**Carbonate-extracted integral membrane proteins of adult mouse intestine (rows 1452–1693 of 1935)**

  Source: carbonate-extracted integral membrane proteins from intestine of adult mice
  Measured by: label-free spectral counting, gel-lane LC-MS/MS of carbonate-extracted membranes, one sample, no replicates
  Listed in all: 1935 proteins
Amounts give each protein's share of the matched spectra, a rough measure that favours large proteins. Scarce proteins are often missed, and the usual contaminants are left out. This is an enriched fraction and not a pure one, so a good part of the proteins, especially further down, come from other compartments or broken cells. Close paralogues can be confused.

| Gene | Accession | Name | Abundance (%) | Annotated in |
| --- | --- | --- | --- | --- |
| Rps15 | P62843 | Small ribosomal subunit protein uS19 | 0.015 | cytoplasm |
| Ppia | P17742 | Peptidyl-prolyl cis-trans isomerase A | 0.015 | cytoplasm and secreted |
| Nlrx1 | Q3TL44 | NLR family member X1 | 0.015 | mitochondrion |
| Rftn1 | Q6A0D4 | Raftlin | 0.015 | cell membrane and cytoplasm |
| Calm1 | P0DP26 | Calmodulin-1 | 0.015 | cytoplasm and cytoskeleton |
| Dnajc19 | Q9CQV7 | Mitochondrial import inner membrane translocase subunit TIM14 | 0.015 | mitochondrion |
| Mrs2 | Q5NCE8 | Magnesium transporter MRS2 homolog, mitochondrial | 0.015 | mitochondrion |
| Lasp1 | Q61792 | LIM and SH3 domain protein 1 | 0.015 | cytoplasm and cell cortex |
| Cd163 | Q2VLH6 | Scavenger receptor cysteine-rich type 1 protein M130 | 0.015 | secreted and cell membrane |
| Dtna | Q9D2N4 | Dystrobrevin alpha | 0.015 | cytoplasm and synapse |
| Erap1 | Q9EQH2 | Endoplasmic reticulum aminopeptidase 1 | 0.015 | endoplasmic reticulum |
| Slc44a2 | Q8BY89 | Choline transporter-like protein 2 | 0.015 | cell membrane and mitochondrion |
| Fh | P97807 | Fumarate hydratase, mitochondrial | 0.015 | mitochondrion and cytoplasm |
| Skt | A2AQ25 | Sickle tail protein | 0.015 | cytoplasm and cytoskeleton |
| Gcn1 | E9PVA8 | Stalled ribosome sensor GCN1 | 0.015 | cytoplasm |
| Ptpn1 | P35821 | Tyrosine-protein phosphatase non-receptor type 1 | 0.015 | endoplasmic reticulum |
| Acadm | P45952 | Medium-chain specific acyl-CoA dehydrogenase, mitochondrial | 0.015 | mitochondrion |
| Atp7b | Q64446 | Copper-transporting ATPase 2 | 0.015 | Golgi and late endosome |
| Fyn | P39688 | Tyrosine-protein kinase Fyn | 0.015 | cytoplasm and nucleus |
| Fgg | Q8VCM7 | Fibrinogen gamma chain | 0.015 | secreted |
| Adcy9 | P51830 | Adenylate cyclase type 9 | 0.015 | cell membrane |
| Pdia4 | P08003 | Protein disulfide-isomerase A4 | 0.015 | endoplasmic reticulum and melanosome |
| Ppp1cb | P62141 | Serine/threonine-protein phosphatase PP1-beta catalytic subunit | 0.015 | cytoplasm and nucleus |
| Lrrn4 | P59383 | Leucine-rich repeat neuronal protein 4 | 0.015 | membrane |
| Postn | Q62009 | Periostin | 0.015 | Golgi and secreted |
| Cfl1 | P18760 | Cofilin-1 | 0.015 | nucleus and cytoplasm |
| Gnai1 | B2RSH2 | Guanine nucleotide-binding protein G(i) subunit alpha-1 | 0.015 | nucleus and cytoplasm |
| Egfr | Q01279 | Epidermal growth factor receptor | 0.015 | cell membrane and endoplasmic reticulum |
| Rab32 | Q9CZE3 | Ras-related protein Rab-32 | 0.015 | mitochondrion and cytoplasmic vesicle |
| Sfxn2 | Q925N2 | Sideroflexin-2 | 0.015 | mitochondrion |
| Clcn5 | Q9WVD4 | H(+)/Cl(-) exchange transporter 5 | 0.015 | Golgi and endosome membrane |
| Slc25a46 | Q9CQS4 | Mitochondrial outer membrane protein SLC25A46 | 0.015 | mitochondrion |
| Fbn1 | Q61554 | Fibrillin-1 | 0.015 | secreted and extracellular space |
| Ppib | P24369 | Peptidyl-prolyl cis-trans isomerase B | 0.015 | endoplasmic reticulum and melanosome |
| Arfip1 | G5E8V9 | Arfaptin-1 | 0.015 | Golgi |
| Mgl2 | A9XX86 | Macrophage galactose N-acetyl-galactosamine specific lectin 2 | 0.015 |  |
| Slc22a1 | O08966 | Solute carrier family 22 member 1 | 0.015 | basolateral cell membrane and apical cell membrane |
| Lck | P06240 | Proto-oncogene tyrosine-protein kinase LCK | 0.015 | cell membrane and cytoplasm |
| Cpt1b | Q924X2 | Carnitine O-palmitoyltransferase 1, muscle isoform | 0.015 | mitochondrion |
| Nt5c3a | Q9D020 | Cytosolic 5'-nucleotidase 3A | 0.015 | cytoplasm |
| Actn3 | O88990 | Alpha-actinin-3 | 0.015 |  |
| Nipsnap2 | O55126 | Protein NipSnap homolog 2 | 0.015 | mitochondrion and cytoplasm |
| Srp54 | P14576 | Signal recognition particle subunit SRP54 | 0.015 | nucleus and cytoplasm |
| Rab3a | P63011 | Ras-related protein Rab-3A | 0.015 | cytoplasm and cytosol |
| Rab24 | P35290 | Ras-related protein Rab-24 | 0.015 | cytoplasm and cytosol |
| Timm44 | O35857 | Mitochondrial import inner membrane translocase subunit TIM44 | 0.015 | mitochondrion |
| Pcbp1 | P60335 | Poly(rC)-binding protein 1 | 0.015 | nucleus and cytoplasm |
| Copb2 | O55029 | Coatomer subunit beta' | 0.015 | cytoplasm and cytosol |
| Plbd1 | Q8VCI0 | Phospholipase B-like 1 | 0.015 | lysosome |
| Nme2 | Q01768 | Nucleoside diphosphate kinase B | 0.015 | cytoplasm and cell projection |
| Exog | Q8C163 | Nuclease EXOG, mitochondrial | 0.015 | mitochondrion |
| Parp14 | Q2EMV9 | Protein mono-ADP-ribosyltransferase PARP14 | 0.012 | nucleus and cytoplasm |
| Serpina1d | Q00897 | Alpha-1-antitrypsin 1-4 | 0.012 | secreted |
| Pitpna | P53810 | Phosphatidylinositol transfer protein alpha isoform | 0.012 | cytoplasm and nucleus |
| Iars2 | Q8BIJ6 | Isoleucine--tRNA ligase, mitochondrial | 0.012 | mitochondrion |
| Tagln | P37804 | Transgelin | 0.012 | cytoplasm |
| Mapk1 | P63085 | Mitogen-activated protein kinase 1 | 0.012 | cytoplasm and cytoskeleton |
| Rab3d | P35276 | Ras-related protein Rab-3D | 0.012 | cell membrane |
| Pafah2 | Q8VDG7 | Platelet-activating factor acetylhydrolase 2, cytoplasmic | 0.012 | cytoplasm and membrane |
| Cndp2 | Q9D1A2 | Cytosolic non-specific dipeptidase | 0.012 | cytoplasm |
| Ywhag | P61982 | 14-3-3 protein gamma | 0.012 | cytoplasm and cytosol |
| Slc25a42 | Q8R0Y8 | Mitochondrial coenzyme A transporter SLC25A42 | 0.012 | mitochondrion |
| Col1a2 | Q01149 | Collagen alpha-2(I) chain | 0.012 | secreted and extracellular space |
| Psen1 | P49769 | Presenilin-1 | 0.012 | endoplasmic reticulum and Golgi |
| Pdlim7 | Q3TJD7 | PDZ and LIM domain protein 7 | 0.012 | cytoplasm and cytoskeleton |
| Ca3 | P16015 | Carbonic anhydrase 3 | 0.012 | cytoplasm |
| Gsta1 | P13745 | Glutathione S-transferase A1 | 0.012 |  |
| Slc7a7 | Q9Z1K8 | Y+L amino acid transporter 1 | 0.012 | basolateral cell membrane |
| Ankh | Q9JHZ2 | Mineralization regulator ANKH | 0.012 | cell membrane |
| Rap1a | P62835 | Ras-related protein Rap-1A | 0.012 | cell membrane and cell junction |
| Gpam | Q61586 | Glycerol-3-phosphate acyltransferase 1, mitochondrial | 0.012 | mitochondrion |
| Cox7a2l | Q61387 | Cytochrome c oxidase subunit 7A2-like, mitochondrial | 0.012 | mitochondrion |
| Coa3 | Q9D2R6 | Cytochrome c oxidase assembly factor 3 homolog, mitochondrial | 0.012 | mitochondrion |
| Cox7c | P17665 | Cytochrome c oxidase subunit 7C, mitochondrial | 0.012 | mitochondrion |
| Rab9a | Q9R0M6 | Ras-related protein Rab-9A | 0.012 | cell membrane and endoplasmic reticulum |
| Sar1b | Q9CQC9 | Small COPII coat GTPase SAR1B | 0.012 | endoplasmic reticulum and Golgi |
| Decr1 | Q9CQ62 | 2,4-dienoyl-CoA reductase [(3E)-enoyl-CoA-producing], mitochondrial | 0.012 | mitochondrion |
| Ndufv3 | Q8BK30 | NADH dehydrogenase [ubiquinone] flavoprotein 3, mitochondrial | 0.012 | mitochondrion |
| Ecsit | Q9QZH6 | Evolutionarily conserved signaling intermediate in Toll pathway, mitochondrial | 0.012 | cytoplasm and nucleus |
| Akr1a1 | Q9JII6 | Aldo-keto reductase family 1 member A1 | 0.012 | cytoplasm and cytosol |
| Pex12 | Q8VC48 | Peroxisome assembly protein 12 | 0.012 | peroxisome |
| Sigmar1 | O55242 | Sigma non-opioid intracellular receptor 1 | 0.012 | nucleus and cytoplasmic vesicle |
| Suclg2 | Q9Z2I8 | Succinate--CoA ligase [GDP-forming] subunit beta, mitochondrial | 0.012 | mitochondrion |
| Sema4b | Q62179 | Semaphorin-4B | 0.012 | membrane |
| Ahcyl1 | Q80SW1 | S-adenosylhomocysteine hydrolase-like protein 1 | 0.012 | endoplasmic reticulum and cytoplasm |
| Abcd2 | Q61285 | ATP-binding cassette sub-family D member 2 | 0.012 | peroxisome |
| Arpc2 | Q9CVB6 | Actin-related protein 2/3 complex subunit 2 | 0.012 | cytoplasm and cytoskeleton |
| Cyp2c29 | Q64458 | Cytochrome P450 2C29 | 0.012 | endoplasmic reticulum and microsome membrane |
| Tmem68 | Q9D850 | DGAT1/2-independent enzyme synthesizing storage lipids | 0.012 | endoplasmic reticulum |
| Epha1 | Q60750 | Ephrin type-A receptor 1 | 0.012 | cell membrane |
| Tlcd2 | Q8VC26 | TLC domain-containing protein 2 | 0.012 | cell membrane |
| Phospho1 | Q8R2H9 | Phosphoethanolamine/phosphocholine phosphatase | 0.012 | extracellular vesicle |
| Gmds | Q8K0C9 | GDP-mannose 4,6 dehydratase | 0.012 |  |
| Clec2h | Q8C1T8 | C-type lectin domain family 2 member H | 0.012 | cell membrane |
| Snx14 | Q8BHY8 | Sorting nexin-14 | 0.012 | lysosome and late endosome membrane |
| Pxylp1 | Q8BHA9 | 2-phosphoxylose phosphatase 1 | 0.012 | Golgi |
| Gnptab | Q69ZN6 | N-acetylglucosamine-1-phosphotransferase subunits alpha/beta | 0.012 | Golgi |
| Aaas | P58742 | Aladin | 0.012 | nucleus and nuclear pore complex |
| Ugcg | O88693 | Ceramide glucosyltransferase | 0.012 | Golgi |
| Acvr2a | P27038 | Activin receptor type-2A | 0.012 | cell membrane |
| Sdc1 | P18828 | Syndecan-1 | 0.012 | membrane and secreted |
| Fabp1 | P12710 | Fatty acid-binding protein, liver | 0.012 | cytoplasm |
| Mst1r | Q62190 | Macrophage-stimulating protein receptor | 0.012 | membrane |
| Clca4a | Q6Q473 | Calcium-activated chloride channel regulator 4A | 0.012 | cell membrane and apical cell membrane |
| Lrrc7 | Q80TE7 | Leucine-rich repeat-containing protein 7 | 0.012 | cytoplasm and postsynaptic density |
| Itgad | Q3V0T4 | Integrin alpha-D | 0.012 | membrane |
| Farp2 | Q91VS8 | FERM, ARHGEF and pleckstrin domain-containing protein 2 | 0.012 |  |
| Pgap4 | Q91YV9 | GPI-N-acetylgalactosamine transferase PGAP4 | 0.012 | Golgi |
| Lysmd3 | Q99LE3 | LysM and putative peptidoglycan-binding domain-containing protein 3 | 0.012 | cell membrane and Golgi |
| Rnft1 | Q9DCN7 | E3 ubiquitin-protein ligase RNFT1 | 0.012 | early endosome membrane |
| Syngr2 | O55101 | Synaptogyrin-2 | 0.012 | cytoplasmic vesicle membrane and cytoplasmic vesicle |
| H2ac4 | C0HKE1 | Histone H2A type 1-B | 0.012 | nucleus and chromosome |
| Tmem86b | Q497J1 | Lysoplasmalogenase TMEM86B | 0.012 | endoplasmic reticulum and cytoplasm |
| Flvcr1 | B2RXV4 | Choline/ethanolamine transporter FLVCR1 | 0.012 | cell membrane and mitochondrion |
| Gbf1 | Q6DFZ1 | Golgi-specific brefeldin A-resistance guanine nucleotide exchange factor 1 | 0.012 | Golgi and endoplasmic reticulum |
| Tmem45b | Q8VCZ2 | Transmembrane protein 45B | 0.012 | endosome membrane and lysosome |
| Cnp | P16330 | 2',3'-cyclic-nucleotide 3'-phosphodiesterase | 0.012 | membrane and melanosome |
| Stard3nl | Q9DCI3 | STARD3 N-terminal-like protein | 0.012 | late endosome membrane |
| Smagp | Q99KC7 | Small cell adhesion glycoprotein | 0.012 | cell membrane and cytoplasmic vesicle membrane |
| Nup155 | Q99P88 | Nuclear pore complex protein Nup155 | 0.012 | nucleus and nuclear pore complex |
| Icmt | Q9EQK7 | Protein-S-isoprenylcysteine O-methyltransferase | 0.012 | endoplasmic reticulum |
| Hspa12b | Q9CZJ2 | Heat shock 70 kDa protein 12B | 0.012 |  |
| Slc12a5 | Q91V14 | Solute carrier family 12 member 5 | 0.012 | cell membrane and cell projection |
| Prss30 | Q9QYZ9 | Serine protease 30 | 0.012 | cell membrane |
| Paqr4 | Q9JJE4 | Progestin and adipoQ receptor family member 4 | 0.012 | Golgi |
| B4galt4 | Q9JJ04 | Beta-1,4-galactosyltransferase 4 | 0.012 | Golgi and secreted |
| Fam241a | Q9CZL2 | Uncharacterized protein FAM241A | 0.012 | membrane |
| Q9CYS6 | Q9CYS6 | Uncharacterized protein C2orf72 homolog | 0.012 |  |
| Dpagt1 | P42867 | UDP-N-acetylglucosamine--dolichyl-phosphate N-acetylglucosaminephosphotransferase | 0.012 | endoplasmic reticulum |
| Tmbim6 | Q9D2C7 | Bax inhibitor 1 | 0.012 | endoplasmic reticulum |
| Scamp5 | Q9JKD3 | Secretory carrier-associated membrane protein 5 | 0.012 | cell membrane and Golgi |
| Jagn1 | Q5XKN4 | Protein jagunal homolog 1 | 0.012 | endoplasmic reticulum |
| Ifitm3 | Q9CQW9 | Interferon-induced transmembrane protein 3 | 0.012 | cell membrane and late endosome membrane |
| Mpdu1 | Q9R0Q9 | Mannose-P-dolichol utilization defect 1 protein | 0.012 | membrane |
| Hspa1b | P17879 | Heat shock 70 kDa protein 1B | 0.012 | cytoplasm and cytoskeleton |
| Ptgis | O35074 | Prostacyclin synthase | 0.012 | endoplasmic reticulum |
| Dld | O08749 | Dihydrolipoyl dehydrogenase, mitochondrial | 0.012 | mitochondrion and nucleus |
| Fga | E9PV24 | Fibrinogen alpha chain | 0.012 | secreted |
| Vars1 | Q9Z1Q9 | Valine--tRNA ligase | 0.012 |  |
| Rhod | P97348 | Rho-related GTP-binding protein RhoD | 0.012 | cell membrane and early endosome |
| B3galt6 | Q91Z92 | Beta-1,3-galactosyltransferase 6 | 0.012 | Golgi |
| Slco2a1 | Q9EPT5 | Solute carrier organic anion transporter family member 2A1 | 0.012 | cell membrane and basal cell membrane |
| Lrrc19 | Q8BZT5 | Leucine-rich repeat-containing protein 19 | 0.012 | membrane |
| Mgat5 | Q8R4G6 | Alpha-1,6-mannosylglycoprotein 6-beta-N-acetylglucosaminyltransferase A | 0.012 | Golgi and perikaryon |
| Selenot | P62342 | Thioredoxin reductase-like selenoprotein T | 0.012 | endoplasmic reticulum |
| Kdelr1 | Q99JH8 | ER lumen protein-retaining receptor 1 | 0.012 | Golgi and cytoplasmic vesicle |
| Pdxdc1 | Q99K01 | Pyridoxal-dependent decarboxylase domain-containing protein 1 | 0.012 |  |
| Mrpl44 | Q9CY73 | Large ribosomal subunit protein mL44 | 0.012 | mitochondrion |
| Gpt | Q8QZR5 | Alanine aminotransferase 1 | 0.012 | cytoplasm |
| Cideb | O70303 | Lipid transferase CIDEB | 0.012 | lipid droplet and endoplasmic reticulum |
| Cd3e | P22646 | T-cell surface glycoprotein CD3 epsilon chain | 0.012 | cell membrane |
| Bfar | Q8R079 | Bifunctional apoptosis regulator | 0.012 | endoplasmic reticulum |
| Ncam2 | O35136 | Neural cell adhesion molecule 2 | 0.012 | cell membrane |
| Sdcbp | O08992 | Syntenin-1 | 0.012 | cell junction and focal adhesion |
| Rhbdd1 | Q8BHC7 | Rhomboid-related protein 4 | 0.012 | endoplasmic reticulum and mitochondrion |
| Chmp3 | Q9CQ10 | Charged multivesicular body protein 3 | 0.012 | cytoplasm and cytosol |
| Tmem106a | Q8VC04 | Transmembrane protein 106A | 0.012 | cell membrane |
| Reep6 | Q9JM62 | Receptor expression-enhancing protein 6 | 0.012 | endoplasmic reticulum and cytoplasmic vesicle |
| Myl9 | Q9CQ19 | Myosin regulatory light polypeptide 9 | 0.012 | cytoplasm and cytoskeleton |
| Tmem115 | Q9WUH1 | Transmembrane protein 115 | 0.012 | Golgi |
| Tmub1 | Q9JMG3 | Transmembrane and ubiquitin-like domain-containing protein 1 | 0.012 | membrane and postsynaptic cell membrane |
| Alg3 | Q8K2A8 | Dol-P-Man:Man(5)GlcNAc(2)-PP-Dol alpha-1,3-mannosyltransferase | 0.012 | endoplasmic reticulum |
| Lactb | Q9EP89 | Serine beta-lactamase-like protein LACTB, mitochondrial | 0.012 | mitochondrion |
| Dcn | P28654 | Decorin | 0.012 | secreted and extracellular space |
| Tmem126a | Q9D8Y1 | Transmembrane protein 126A | 0.012 | mitochondrion |
| Slc25a17 | O70579 | Peroxisomal membrane protein PMP34 | 0.012 | cytoplasm and peroxisome |
| Prdx4 | O08807 | Peroxiredoxin-4 | 0.012 | cytoplasm and endoplasmic reticulum |
| Ptpmt1 | Q66GT5 | Phosphatidylglycerophosphatase and protein-tyrosine phosphatase 1 | 0.012 | mitochondrion |
| Dnajc1 | Q61712 | DnaJ homolog subfamily C member 1 | 0.012 | endoplasmic reticulum and nucleus |
| Ppt1 | O88531 | Palmitoyl-protein thioesterase 1 | 0.012 | lysosome and secreted |
| Gsto1 | O09131 | Glutathione S-transferase omega-1 | 0.012 | cytoplasm and cytosol |
| Mpc1 | P63030 | Mitochondrial pyruvate carrier 1 | 0.012 | mitochondrion |
| Pxmp4 | Q9JJW0 | Peroxisomal membrane protein 4 | 0.012 | peroxisome |
| H2-DMb2 | B7ZNR3 | Histocompatibility 2, class II, locus Mb2 | 0.012 |  |
| Dhrs4 | Q99LB2 | Dehydrogenase/reductase SDR family member 4 | 0.012 | peroxisome |
| Ptpre | P49446 | Receptor-type tyrosine-protein phosphatase epsilon | 0.012 | cell membrane and cytoplasm |
| Rras2 | P62071 | Ras-related protein R-Ras2 | 0.012 | cell membrane and Golgi |
| Atp5f1d | Q9D3D9 | ATP synthase F(1) complex subunit delta, mitochondrial | 0.012 | mitochondrion |
| Fbl | P35550 | rRNA 2'-O-methyltransferase fibrillarin | 0.012 | nucleus and nucleolus |
| Tspan14 | Q8QZY6 | Tetraspanin-14 | 0.012 | cell membrane |
| Atp5mk | Q78IK2 | ATP synthase F(0) complex subunit k, mitochondrial | 0.012 | mitochondrion |
| Opa3 | Q505D7 | Optic atrophy 3 protein homolog | 0.012 | mitochondrion |
| Arcn1 | Q5XJY5 | Coatomer subunit delta | 0.012 | cytoplasm and Golgi |
| Pam16 | Q9CQV1 | Mitochondrial import inner membrane translocase subunit TIM16 | 0.012 | mitochondrion |
| Scd1 | P13516 | Acyl-CoA desaturase 1 | 0.012 | endoplasmic reticulum and microsome membrane |
| Ei24 | Q61070 | Etoposide-induced protein 2.4 | 0.012 | nucleus and cytoplasm |
| Rab4b | Q91ZR1 | Ras-related protein Rab-4B | 0.012 | cell membrane and early endosome membrane |
| Aifm2 | Q8BUE4 | Ferroptosis suppressor protein 1 | 0.012 | lipid droplet and cell membrane |
| Tamm41 | Q3TUH1 | Phosphatidate cytidylyltransferase, mitochondrial | 0.012 | mitochondrion |
| Ndufaf3 | Q9JKL4 | NADH dehydrogenase [ubiquinone] 1 alpha subcomplex assembly factor 3 | 0.012 | nucleus and mitochondrion |
| P2rx1 | P51576 | P2X purinoceptor 1 | 0.012 | cell membrane |
| Serinc3 | Q9QZI9 | Serine incorporator 3 | 0.012 | cell membrane and Golgi |
| Tmem106b | Q80X71 | Transmembrane protein 106B | 0.012 | late endosome membrane and lysosome |
| Slc5a9 | Q8VDT1 | Sodium/glucose cotransporter 4 | 0.012 | cell membrane |
| Prdx5 | P99029 | Peroxiredoxin-5, mitochondrial | 0.012 | mitochondrion and cytoplasm |
| Lad1 | P57016 | Ladinin-1 | 0.012 | secreted and extracellular space |
| Atp6v1g1 | Q9CR51 | V-type proton ATPase subunit G 1 | 0.012 | apical cell membrane |
| Zdhhc5 | Q8VDZ4 | Palmitoyltransferase ZDHHC5 | 0.012 | cell membrane |
| Sting1 | Q3TBT3 | Stimulator of interferon genes protein | 0.012 | endoplasmic reticulum and cytoplasm |
| Tmem9b | Q9JJR8 | Transmembrane protein 9B | 0.012 | lysosome and early endosome membrane |
| Gdpd2 | Q9ESM6 | Glycerophosphoinositol inositolphosphodiesterase GDPD2 | 0.012 | cell membrane and cytoplasm |
| Rpl36a | P83882 | Large ribosomal subunit protein eL42 | 0.012 | cytoplasm |
| Dstn | Q9R0P5 | Destrin | 0.012 |  |
| Slc29a1 | Q9JIM1 | Equilibrative nucleoside transporter 1 | 0.012 | basolateral cell membrane and apical cell membrane |
| gag-pro-pol | G4V4Z1 | Gag-Pol polyprotein | 0.012 |  |
| Hsdl1 | Q8BTX9 | Inactive hydroxysteroid dehydrogenase-like protein 1 | 0.012 | mitochondrion |
| Ctdsp1 | P58466 | Carboxy-terminal domain RNA polymerase II polypeptide A small phosphatase 1 | 0.012 | nucleus |
| Antxr2 | Q6DFX2 | Anthrax toxin receptor 2 | 0.012 | membrane |
| Ccny | Q8BGU5 | Cyclin-Y | 0.012 | cell membrane |
| Plpp3 | Q99JY8 | Phospholipid phosphatase 3 | 0.012 | cell membrane and basolateral cell membrane |
| Enpp1 | P06802 | Ectonucleotide pyrophosphatase/phosphodiesterase family member 1 | 0.012 | cell membrane and basolateral cell membrane |
| Dipk2a | Q3USZ8 | Divergent protein kinase domain 2A | 0.012 | Golgi and cytoplasmic vesicle |
| Tpcn1 | Q9EQJ0 | Two pore calcium channel protein 1 | 0.012 | lysosome and endosome membrane |
| Pgam1 | Q9DBJ1 | Phosphoglycerate mutase 1 | 0.012 |  |
| Tmem245 | B1AZA5 | Transmembrane protein 245 | 0.012 | membrane |
| Dhrs3 | O88876 | Short-chain dehydrogenase/reductase 3 | 0.012 | membrane |
| Slc4a2 | P13808 | Anion exchange protein 2 | 0.012 | apical cell membrane and basolateral cell membrane |
| Rps15a | P62245 | Small ribosomal subunit protein uS8 | 0.012 | cytoplasm and nucleus |
| Tmem192 | Q9CXT7 | Transmembrane protein 192 | 0.012 | lysosome and late endosome |
| Amn | Q99JB7 | Protein amnionless | 0.012 | apical cell membrane and cell membrane |
| Actr2 | P61161 | Actin-related protein 2 | 0.012 | cytoplasm and cytoskeleton |
| Lmbrd2 | Q8C561 | G-protein coupled receptor-associated protein LMBRD2 | 0.012 | cell membrane |
| Mtfp1 | Q9CRB8 | Mitochondrial fission process protein 1 | 0.012 | mitochondrion |
| Lyz2 | P08905 | Lysozyme C-2 | 0.012 | secreted |
| Ccdc127 | Q3TC33 | Coiled-coil domain-containing protein 127 | 0.012 |  |
| Maip1 | Q8BHE8 | m-AAA protease-interacting protein 1, mitochondrial | 0.012 | mitochondrion |
| Gpm6a | P35802 | Neuronal membrane glycoprotein M6-a | 0.012 | cell membrane and cell projection |
| Camk2d | Q6PHZ2 | Calcium/calmodulin-dependent protein kinase type II subunit delta | 0.012 | cell membrane and sarcolemma |
| Vamp8 | O70404 | Vesicle-associated membrane protein 8 | 0.012 | lysosome and late endosome membrane |
| Vamp7 | P70280 | Vesicle-associated membrane protein 7 | 0.012 | cytoplasmic vesicle and secretory vesicle membrane |
| Slco2b1 | Q8BXB6 | Solute carrier organic anion transporter family member 2B1 | 0.012 | cell membrane and basal cell membrane |
| Uqcr10 | Q8R1I1 | Cytochrome b-c1 complex subunit 9 | 0.012 | mitochondrion |
| Sgpp1 | Q9JI99 | Sphingosine-1-phosphate phosphatase 1 | 0.012 | endoplasmic reticulum and cell membrane |
| Sppl2a | Q9JJF9 | Signal peptide peptidase-like 2A | 0.012 | late endosome membrane and lysosome |
| Ywhab | Q9CQV8 | 14-3-3 protein beta/alpha | 0.012 | cytoplasm and melanosome |
| Tmem177 | Q8BPE4 | Transmembrane protein 177 | 0.012 | mitochondrion |
| Ebp | P70245 | 3-beta-hydroxysteroid-Delta(8),Delta(7)-isomerase | 0.009 | endoplasmic reticulum and nucleus |
| Ly6c1 | P0CW02 | Lymphocyte antigen 6C1 | 0.009 | cell membrane |
| Tuba1a | P68369 | Tubulin alpha-1A chain | 0.009 | cytoplasm and cytoskeleton |
| Sft2d2 | Q8VD57 | Vesicle transport protein SFT2B | 0.009 | membrane |
| Ostc | Q78XF5 | Oligosaccharyltransferase complex subunit OSTC | 0.009 | endoplasmic reticulum and membrane |
| Ndufa1 | O35683 | NADH dehydrogenase [ubiquinone] 1 alpha subcomplex subunit 1 | 0.009 | mitochondrion |